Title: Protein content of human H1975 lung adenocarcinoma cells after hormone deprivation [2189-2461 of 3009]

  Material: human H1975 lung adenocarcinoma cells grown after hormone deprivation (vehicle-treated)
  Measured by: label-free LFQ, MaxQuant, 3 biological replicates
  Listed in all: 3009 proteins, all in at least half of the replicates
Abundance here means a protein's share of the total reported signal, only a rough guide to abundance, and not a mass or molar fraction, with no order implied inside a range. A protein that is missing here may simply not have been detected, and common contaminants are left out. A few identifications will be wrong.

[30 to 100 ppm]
{"gene": "ABHD12", "name": "Lysophosphatidylserine lipase ABHD12"}
{"gene": "ABI1", "name": "Abl interactor 1"}
{"gene": "ACSL1", "name": "Long-chain-fatty-acid--CoA ligase 1"}
{"gene": "ADD1", "name": "Alpha-adducin"}
{"gene": "AFG3L2", "name": "Mitochondrial inner membrane m-AAA protease component AFG3L2"}
{"gene": "AHCYL1", "name": "S-adenosylhomocysteine hydrolase-like protein 1"}
{"gene": "AKR7A2", "name": "Aflatoxin B1 aldehyde reductase member 2"}
{"gene": "ANKFY1", "name": "Rabankyrin-5"}
{"gene": "AP3M1", "name": "AP-3 complex subunit mu-1"}
{"gene": "ARL1", "name": "ADP-ribosylation factor-like protein 1"}
{"gene": "ARL3", "name": "ADP-ribosylation factor-like protein 3"}
{"gene": "ARL6IP4", "name": "ADP-ribosylation factor-like protein 6-interacting protein 4"}
{"gene": "ARPC1A", "name": "Actin-related protein 2/3 complex subunit 1A"}
{"gene": "ATAD3B", "name": "ATPase family AAA domain-containing protein 3B"}
{"gene": "ATP6AP2", "name": "Renin receptor"}
{"gene": "ATP6V1H", "name": "V-type proton ATPase subunit H"}
{"gene": "BAZ1B", "name": "Tyrosine-protein kinase BAZ1B"}
{"gene": "BROX", "name": "BRO1 domain-containing protein BROX"}
{"gene": "C12orf57", "name": "Protein C10"}
{"gene": "CAMK2D", "name": "Calcium/calmodulin-dependent protein kinase type II subunit delta"}
{"gene": "CASK", "name": "Peripheral plasma membrane protein CASK"}
{"gene": "CASP4", "name": "Caspase-4"}
{"gene": "CASP8", "name": "Caspase-8"}
{"gene": "CBFB", "name": "Core-binding factor subunit beta"}
{"gene": "CDC42BPB", "name": "Serine/threonine-protein kinase MRCK beta"}
{"gene": "CFAP20", "name": "Cilia- and flagella-associated protein 20"}
{"gene": "CHAMP1", "name": "Chromosome alignment-maintaining phosphoprotein 1"}
{"gene": "CHMP5", "name": "Charged multivesicular body protein 5"}
{"gene": "CIB1", "name": "Calcium and integrin-binding protein 1"}
{"gene": "CIP2A", "name": "Protein CIP2A"}
{"gene": "CLIC3", "name": "Chloride intracellular channel protein 3"}
{"gene": "CLPTM1", "name": "Putative lipid scramblase CLPTM1"}
{"gene": "CNOT7", "name": "CCR4-NOT transcription complex subunit 7"}
{"gene": "COA6", "name": "Cytochrome c oxidase assembly factor 6 homolog"}
{"gene": "COMMD8", "name": "COMM domain-containing protein 8"}
{"gene": "COPG2", "name": "Coatomer subunit gamma-2"}
{"gene": "COPS7B", "name": "COP9 signalosome complex subunit 7b"}
{"gene": "COPS9", "name": "COP9 signalosome complex subunit 9"}
{"gene": "COX16", "name": "Cytochrome c oxidase assembly protein COX16 homolog, mitochondrial"}
{"gene": "CPSF1", "name": "Cleavage and polyadenylation specificity factor subunit 1"}
{"gene": "CPSF2", "name": "Cleavage and polyadenylation specificity factor subunit 2"}
{"gene": "CPT1A", "name": "Carnitine O-palmitoyltransferase 1, liver isoform"}
{"gene": "CPT2", "name": "Carnitine O-palmitoyltransferase 2, mitochondrial"}
{"gene": "CST3", "name": "Cystatin-C"}
{"gene": "CSTF3", "name": "Cleavage stimulation factor subunit 3"}
{"gene": "CUL3", "name": "Cullin-3"}
{"gene": "CUX1", "name": "Homeobox protein cut-like 1"}
{"gene": "CYFIP1", "name": "Cytoplasmic FMR1-interacting protein 1"}
{"gene": "CYRIB", "name": "CYFIP-related Rac1 interactor B"}
{"gene": "DAD1", "name": "Dolichyl-diphosphooligosaccharide--protein glycosyltransferase subunit DAD1"}
{"gene": "DDX20", "name": "Probable ATP-dependent RNA helicase DDX20"}
{"gene": "DHCR24", "name": "Delta(24)-sterol reductase"}
{"gene": "DHODH", "name": "Dihydroorotate dehydrogenase (quinone), mitochondrial"}
{"gene": "DIDO1", "name": "Death-inducer obliterator 1"}
{"gene": "DIP2B", "name": "Disco-interacting protein 2 homolog B"}
{"gene": "DST", "name": "Dystonin"}
{"gene": "ECI2", "name": "Enoyl-CoA delta isomerase 2"}
{"gene": "ECPAS", "name": "Proteasome adapter and scaffold protein ECM29"}
{"gene": "ECSIT", "name": "Evolutionarily conserved signaling intermediate in Toll pathway, mitochondrial"}
{"gene": "EIF2B1", "name": "Translation initiation factor eIF2B subunit alpha"}
{"gene": "EIF4A2", "name": "Eukaryotic initiation factor 4A-II"}
{"gene": "ESD", "name": "S-formylglutathione hydrolase"}
{"gene": "ETHE1", "name": "Persulfide dioxygenase ETHE1, mitochondrial"}
{"gene": "EXOC2", "name": "Exocyst complex component 2"}
{"gene": "EXOSC2", "name": "Exosome complex component RRP4"}
{"gene": "FAH", "name": "Fumarylacetoacetase"}
{"gene": "FAM114A2", "name": "Protein FAM114A2"}
{"gene": "FAM98A", "name": "Protein FAM98A"}
{"gene": "FASTKD2", "name": "FAST kinase domain-containing protein 2, mitochondrial"}
{"gene": "FDXR", "name": "NADPH:adrenodoxin oxidoreductase, mitochondrial"}
{"gene": "FERMT2", "name": "Fermitin family homolog 2"}
{"gene": "FKBP15", "name": "FK506-binding protein 15"}
{"gene": "FTO", "name": "Alpha-ketoglutarate-dependent dioxygenase FTO"}
{"gene": "GALK1", "name": "Galactokinase"}
{"gene": "GATAD2B", "name": "Transcriptional repressor p66-beta"}
{"gene": "GEMIN4", "name": "Gem-associated protein 4"}
{"gene": "GEMIN6", "name": "Gem-associated protein 6"}
{"gene": "GET4", "name": "Golgi to ER traffic protein 4 homolog"}
{"gene": "GINS3", "name": "DNA replication complex GINS protein PSF3"}
{"gene": "GMPPA", "name": "Mannose-1-phosphate guanylyltransferase regulatory subunit alpha"}
{"gene": "GMPPB", "name": "Mannose-1-phosphate guanylyltransferase catalytic subunit beta"}
{"gene": "GNA13", "name": "Guanine nucleotide-binding protein subunit alpha-13"}
{"gene": "GOLIM4", "name": "Golgi integral membrane protein 4"}
{"gene": "GOLT1B", "name": "Vesicle transport protein GOT1B"}
{"gene": "GPAT3", "name": "Glycerol-3-phosphate acyltransferase 3"}
{"gene": "GPATCH4", "name": "G patch domain-containing protein 4"}
{"gene": "GTF2E1", "name": "General transcription factor IIE subunit 1"}
{"gene": "GTF3C4", "name": "General transcription factor 3C polypeptide 4"}
{"gene": "GTPBP10", "name": "GTP-binding protein 10"}
{"gene": "GUK1", "name": "Guanylate kinase"}
{"gene": "HEBP1", "name": "Heme-binding protein 1"}
{"gene": "HERC4", "name": "Probable E3 ubiquitin-protein ligase HERC4"}
{"gene": "HGH1", "name": "Protein HGH1 homolog"}
{"gene": "HKDC1", "name": "Hexokinase HKDC1"}
{"gene": "HMGCS1", "name": "Hydroxymethylglutaryl-CoA synthase, cytoplasmic"}
{"gene": "HSD17B11", "name": "Estradiol 17-beta-dehydrogenase 11"}
{"gene": "HSPA2", "name": "Heat shock-related 70 kDa protein 2"}
{"gene": "HTATSF1", "name": "17S U2 SnRNP complex component HTATSF1"}
{"gene": "IAH1", "name": "Isoamyl acetate-hydrolyzing esterase 1 homolog"}
{"gene": "IFIT3", "name": "Interferon-induced protein with tetratricopeptide repeats 3"}
{"gene": "IFT27", "name": "Intraflagellar transport protein 27 homolog"}
{"gene": "INTS14", "name": "Integrator complex subunit 14"}
{"gene": "INTS5", "name": "Integrator complex subunit 5"}
{"gene": "ITPR3", "name": "Inositol 1,4,5-trisphosphate-gated calcium channel ITPR3"}
{"gene": "KDM3B", "name": "Lysine-specific demethylase 3B"}
{"gene": "KIF23", "name": "Kinesin-like protein KIF23"}
{"gene": "LANCL2", "name": "LanC-like protein 2"}
{"gene": "LAS1L", "name": "Ribosomal biogenesis protein LAS1L"}
{"gene": "LDLR", "name": "Low-density lipoprotein receptor"}
{"gene": "LMAN2L", "name": "VIP36-like protein"}
{"gene": "LMCD1", "name": "LIM and cysteine-rich domains protein 1"}
{"gene": "LYPLA2", "name": "Acyl-protein thioesterase 2"}
{"gene": "MAGT1", "name": "Dolichyl-diphosphooligosaccharide--protein glycosyltransferase subunit MAGT1"}
{"gene": "MAN2A1", "name": "Alpha-mannosidase 2"}
{"gene": "MAP1LC3B2/MAP1LC3B/MAP1LC3A", "name": "Microtubule-associated protein 1 light chain 3 beta 2"}
{"gene": "MAP2K4", "name": "Dual specificity mitogen-activated protein kinase kinase 4"}
{"gene": "MBD2", "name": "Methyl-CpG-binding domain protein 2"}
{"gene": "MELTF", "name": "Melanotransferrin"}
{"gene": "MET", "name": "Hepatocyte growth factor receptor"}
{"gene": "MGLL", "name": "Monoglyceride lipase"}
{"gene": "MRPL1", "name": "Large ribosomal subunit protein uL1m"}
{"gene": "MRPL10", "name": "Large ribosomal subunit protein uL10m"}
{"gene": "MRPL14", "name": "Large ribosomal subunit protein uL14m"}
{"gene": "MRPL16", "name": "Large ribosomal subunit protein uL16m"}
{"gene": "MRPL24", "name": "Large ribosomal subunit protein uL24m"}
{"gene": "MRPL32", "name": "Large ribosomal subunit protein bL32m"}
{"gene": "MRPL37", "name": "Large ribosomal subunit protein mL37"}
{"gene": "MRPL47", "name": "Large ribosomal subunit protein uL29m"}
{"gene": "MRPS11", "name": "Small ribosomal subunit protein uS11m"}
{"gene": "MRPS17", "name": "Small ribosomal subunit protein uS17m"}
{"gene": "MRPS25", "name": "Small ribosomal subunit protein mS25"}
{"gene": "MRPS26", "name": "Small ribosomal subunit protein mS26"}
{"gene": "MRPS34", "name": "Small ribosomal subunit protein mS34"}
{"gene": "MRPS9", "name": "Small ribosomal subunit protein uS9m"}
{"gene": "MT-ND1", "name": "NADH-ubiquinone oxidoreductase chain 1"}
{"gene": "NAPA", "name": "Alpha-soluble NSF attachment protein"}
{"gene": "NCOR1", "name": "Nuclear receptor corepressor 1"}
{"gene": "NDUFB4", "name": "NADH dehydrogenase [ubiquinone] 1 beta subcomplex subunit 4"}
{"gene": "NDUFS5", "name": "NADH dehydrogenase [ubiquinone] iron-sulfur protein 5"}
{"gene": "NEK9", "name": "Serine/threonine-protein kinase Nek9"}
{"gene": "NELFB", "name": "Negative elongation factor B"}
{"gene": "NELFCD", "name": "Negative elongation factor C/D"}
{"gene": "NELFE", "name": "Negative elongation factor E"}
{"gene": "NFIC", "name": "Nuclear factor 1 C-type"}
{"gene": "NFKB2", "name": "Nuclear factor NF-kappa-B p100 subunit"}
{"gene": "NFS1", "name": "Cysteine desulfurase"}
{"gene": "NGDN", "name": "Neuroguidin"}
{"gene": "NIP7", "name": "60S ribosome subunit biogenesis protein NIP7 homolog"}
{"gene": "NNMT", "name": "Nicotinamide N-methyltransferase"}
{"gene": "NOC2L", "name": "Nucleolar complex protein 2 homolog"}
{"gene": "NOC4L", "name": "Nucleolar complex protein 4 homolog"}
{"gene": "NOL7", "name": "U3 small nucleolar RNA-associated protein NOL7"}
{"gene": "NT5C2", "name": "Cytosolic purine 5'-nucleotidase"}
{"gene": "NUDT9", "name": "ADP-ribose pyrophosphatase, mitochondrial"}
{"gene": "NUMB", "name": "Protein numb homolog"}
{"gene": "NUP58", "name": "Nucleoporin p58/p45"}
{"gene": "NUP85", "name": "Nuclear pore complex protein Nup85"}
{"gene": "NXF1", "name": "Nuclear RNA export factor 1"}
{"gene": "OGA", "name": "Protein O-GlcNAcase"}
{"gene": "OSGEP", "name": "tRNA N6-adenosine threonylcarbamoyltransferase"}
{"gene": "OTUD6B", "name": "Deubiquitinase OTUD6B"}
{"gene": "PAK1", "name": "Serine/threonine-protein kinase PAK 1"}
{"gene": "PARVA", "name": "Alpha-parvin"}
{"gene": "PAXX", "name": "Protein PAXX"}
{"gene": "PEG10", "name": "Retrotransposon-derived protein PEG10"}
{"gene": "PELO", "name": "Protein pelota homolog"}
{"gene": "PEPD", "name": "Xaa-Pro dipeptidase"}
{"gene": "PGM2L1", "name": "Glucose 1,6-bisphosphate synthase"}
{"gene": "PHLDB2", "name": "Pleckstrin homology-like domain family B member 2"}
{"gene": "PLAA", "name": "Phospholipase A-2-activating protein"}
{"gene": "PLAU", "name": "Urokinase-type plasminogen activator"}
{"gene": "PLXNB2", "name": "Plexin-B2"}
{"gene": "PNPLA6", "name": "Patatin-like phospholipase domain-containing protein 6"}
{"gene": "POFUT1", "name": "GDP-fucose protein O-fucosyltransferase 1"}
{"gene": "POLDIP3", "name": "Polymerase delta-interacting protein 3"}
{"gene": "POLE4", "name": "DNA polymerase epsilon subunit 4"}
{"gene": "POLR1D", "name": "DNA-directed RNA polymerases I and III subunit RPAC2"}
{"gene": "POLR1G", "name": "DNA-directed RNA polymerase I subunit RPA34"}
{"gene": "PPAN", "name": "Suppressor of SWI4 1 homolog"}
{"gene": "PPFIA1", "name": "Liprin-alpha-1"}
{"gene": "PPIL4", "name": "Peptidyl-prolyl cis-trans isomerase-like 4"}
{"gene": "PPP1R2/PPP1R2B", "name": "Protein phosphatase inhibitor 2"}
{"gene": "PPP2R5C", "name": "Serine/threonine-protein phosphatase 2A 56 kDa regulatory subunit gamma isoform"}
{"gene": "PPP3R1", "name": "Calcineurin subunit B type 1"}
{"gene": "PRKAR1B", "name": "cAMP-dependent protein kinase type I-beta regulatory subunit"}
{"gene": "PRMT3", "name": "Protein arginine N-methyltransferase 3"}
{"gene": "PTGR1", "name": "Prostaglandin reductase 1"}
{"gene": "QDPR", "name": "Dihydropteridine reductase"}
{"gene": "QTRT1", "name": "Queuine tRNA-ribosyltransferase catalytic subunit 1"}
{"gene": "QTRT2", "name": "Queuine tRNA-ribosyltransferase accessory subunit 2"}
{"gene": "RAB34", "name": "Ras-related protein Rab-34"}
{"gene": "RAB9A", "name": "Ras-related protein Rab-9A"}
{"gene": "RACGAP1", "name": "Rac GTPase-activating protein 1"}
{"gene": "RCC1L", "name": "RCC1-like G exchanging factor-like protein"}
{"gene": "RCOR1", "name": "REST corepressor 1"}
{"gene": "RER1", "name": "Protein RER1"}
{"gene": "RIMOC1", "name": "RAB7A-interacting MON1-CCZ1 complex subunit 1"}
{"gene": "RMDN3", "name": "Regulator of microtubule dynamics protein 3"}
{"gene": "RNASET2", "name": "Ribonuclease T2"}
{"gene": "RNF114", "name": "E3 ubiquitin-protein ligase RNF114"}
{"gene": "RNF181", "name": "E3 ubiquitin-protein ligase RNF181"}
{"gene": "RPRD1A", "name": "Regulation of nuclear pre-mRNA domain-containing protein 1A"}
{"gene": "RRM1", "name": "Ribonucleoside-diphosphate reductase large subunit"}
{"gene": "RRP1B", "name": "Ribosomal RNA processing protein 1 homolog B"}
{"gene": "RSL24D1", "name": "Probable ribosome biogenesis protein RLP24"}
{"gene": "SACM1L", "name": "Phosphatidylinositol-3-phosphatase SAC1"}
{"gene": "SAR1B", "name": "Small COPII coat GTPase SAR1B"}
{"gene": "SART3", "name": "Spliceosome associated factor 3, U4/U6 recycling protein"}
{"gene": "SCAF4", "name": "SR-related and CTD-associated factor 4"}
{"gene": "SCCPDH", "name": "Saccharopine dehydrogenase-like oxidoreductase"}
{"gene": "SEC14L2", "name": "SEC14-like protein 2"}
{"gene": "SEC24B", "name": "Protein transport protein Sec24B"}
{"gene": "SEMA4B", "name": "Semaphorin-4B"}
{"gene": "SHCBP1", "name": "SHC SH2 domain-binding protein 1"}
{"gene": "SLC4A1AP", "name": "Kanadaptin"}
{"gene": "SLC4A7", "name": "Sodium bicarbonate cotransporter 3"}
{"gene": "SMARCD2", "name": "SWI/SNF-related matrix-associated actin-dependent regulator of chromatin subfamily D member 2"}
{"gene": "SNX27", "name": "Sorting nexin-27"}
{"gene": "SNX5", "name": "Sorting nexin-5"}
{"gene": "SPARC", "name": "SPARC"}
{"gene": "SPC24", "name": "Kinetochore protein Spc24"}
{"gene": "SPECC1", "name": "Cytospin-B"}
{"gene": "SPRYD4", "name": "SPRY domain-containing protein 4"}
{"gene": "SRA1", "name": "Steroid receptor RNA activator 1"}
{"gene": "SRC", "name": "Proto-oncogene tyrosine-protein kinase Src"}
{"gene": "SRPK1", "name": "SRSF protein kinase 1"}
{"gene": "SRPRA", "name": "Signal recognition particle receptor subunit alpha"}
{"gene": "SRXN1", "name": "Sulfiredoxin-1"}
{"gene": "TAF10", "name": "Transcription initiation factor TFIID subunit 10"}
{"gene": "TAP1", "name": "Antigen peptide transporter 1"}
{"gene": "TARS2", "name": "Threonine--tRNA ligase, mitochondrial"}
{"gene": "TCF25", "name": "Ribosome quality control complex subunit TCF25"}
{"gene": "TEX10", "name": "Testis-expressed protein 10"}
{"gene": "TFCP2", "name": "Alpha-globin transcription factor CP2"}
{"gene": "THBS1", "name": "Thrombospondin-1"}
{"gene": "THOC1", "name": "THO complex subunit 1"}
{"gene": "TIMM23/TIMM23B", "name": "Mitochondrial import inner membrane translocase subunit Tim23"}
{"gene": "TIMMDC1", "name": "Complex I assembly factor TIMMDC1, mitochondrial"}
{"gene": "TMA16", "name": "Translation machinery-associated protein 16"}
{"gene": "TMED5", "name": "Transmembrane emp24 domain-containing protein 5"}
{"gene": "TNFRSF12A", "name": "Tumor necrosis factor receptor superfamily member 12A"}
{"gene": "TOM1", "name": "Target of Myb1 membrane trafficking protein"}
{"gene": "TOMM5", "name": "Mitochondrial import receptor subunit TOM5 homolog"}
{"gene": "TP53RK", "name": "EKC/KEOPS complex subunit TP53RK"}
{"gene": "TPP2", "name": "Tripeptidyl-peptidase 2"}
{"gene": "TPX2", "name": "Targeting protein for Xklp2"}
{"gene": "TRAPPC3", "name": "Trafficking protein particle complex subunit 3"}
{"gene": "TRIM16", "name": "Tripartite motif-containing protein 16"}
{"gene": "TRIM24", "name": "Transcription intermediary factor 1-alpha"}
{"gene": "TRIP12", "name": "E3 ubiquitin-protein ligase TRIP12"}
{"gene": "TRIP13", "name": "Pachytene checkpoint protein 2 homolog"}
{"gene": "TRNT1", "name": "CCA tRNA nucleotidyltransferase 1, mitochondrial"}
{"gene": "TSNAX", "name": "Translin-associated protein X"}
{"gene": "TWF2", "name": "Twinfilin-2"}
{"gene": "TXLNA", "name": "Alpha-taxilin"}
{"gene": "UBA3", "name": "NEDD8-activating enzyme E1 catalytic subunit"}
{"gene": "UTP3", "name": "Something about silencing protein 10"}
{"gene": "UTP4", "name": "U3 small nucleolar RNA-associated protein 4 homolog"}
{"gene": "UTP6", "name": "U3 small nucleolar RNA-associated protein 6 homolog"}
{"gene": "VASP", "name": "Vasodilator-stimulated phosphoprotein"}
{"gene": "VKORC1L1", "name": "Vitamin K epoxide reductase complex subunit 1-like protein 1"}
{"gene": "VTA1", "name": "Vacuolar protein sorting-associated protein VTA1 homolog"}
{"gene": "VTI1A", "name": "Vesicle transport through interaction with t-SNAREs homolog 1A"}
{"gene": "WASHC2A", "name": "WASH complex subunit 2A"}
{"gene": "WDR55", "name": "WD repeat-containing protein 55"}
{"gene": "WDR82", "name": "WD repeat-containing protein 82"}
{"gene": "WFS1", "name": "Wolframin"}
{"gene": "XPNPEP1", "name": "Xaa-Pro aminopeptidase 1"}
{"gene": "XPO5", "name": "Exportin-5"}
{"gene": "XPOT", "name": "Exportin-T"}
{"gene": "XRCC1", "name": "DNA repair protein XRCC1"}
{"gene": "YARS2", "name": "Tyrosine--tRNA ligase, mitochondrial"}
{"gene": "ZNF787", "name": "Zinc finger protein 787"}